## Small ribosomal subunit protein uS13 (rps18) in Danio rerio [Q8JGS9]

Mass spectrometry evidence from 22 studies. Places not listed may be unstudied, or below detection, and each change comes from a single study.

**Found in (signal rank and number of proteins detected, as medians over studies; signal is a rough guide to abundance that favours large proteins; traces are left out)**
liver | #66 of 5200 (1 study)
endothelial cells | #56 of 2000 (1 study)
embryo | #66 of 2700 (4 studies, 48 to 540)
PAC2 cells | #160 of 6400 (1 study)
larval trunk | #180 of 5700 (1 study)
larva | #170 of 1300 (3 studies, 160 to 250)
retina | #200 of 1300 (1 study)
brain | #200 of 800 (1 study)
atrium | #560 of 5300 (1 study)
testis | #350 of 1100 (1 study)
gastrointestinal tract | #480 of 1700 (1 study)
medulla oblongata | #320 of 580 (1 study)
ventricle | #940 of 5000 (1 study)
eye | #550 of 1700 (2 studies, 340 to 760)
telencephalon | #370 of 700 (1 study)
heart | #550 of 1200 (1 study)
tectum and habenula | #460 of 720 (1 study)
sperm | #1300 of 4700 (1 study)

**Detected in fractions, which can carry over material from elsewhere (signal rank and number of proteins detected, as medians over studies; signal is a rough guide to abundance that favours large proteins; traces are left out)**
lens, cortex | #97 of 1600 (1 study)
lens, nucleus | #180 of 1500 (1 study)